pabA, Aminodeoxychorismate synthase / para-aminobenzoate synthase multi-enzyme complex in Pseudomonas putida

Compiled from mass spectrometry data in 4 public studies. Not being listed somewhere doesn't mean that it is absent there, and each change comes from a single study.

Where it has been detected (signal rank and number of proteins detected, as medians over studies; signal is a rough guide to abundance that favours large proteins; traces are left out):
* cultured cells: #960 of 2600 (4 studies, 520 to 1000)

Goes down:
* CRISPRi PP_0368+PP_0751+PP_0812 vs control strain, in Pseudomonas putida KT2440 CRISPRi strains engineered for isoprenol production: 1.7-fold (n=3)
* CRISPRi PP_0368+PP_0751+PP_0813 vs control strain, in Pseudomonas putida KT2440 CRISPRi strains engineered for isoprenol production: 1.8-fold (n=3)
* CRISPRi PP_0368+PP_0812+PP_0814 vs control strain, in Pseudomonas putida KT2440 CRISPRi strains engineered for isoprenol production: 1.7-fold (n=3)
* CRISPRi PP_0368+PP_0812+PP_0815+PP_2136 vs control strain, in Pseudomonas putida KT2440 CRISPRi strains engineered for isoprenol production: 1.9-fold (n=3); this study has 7 more such comparisons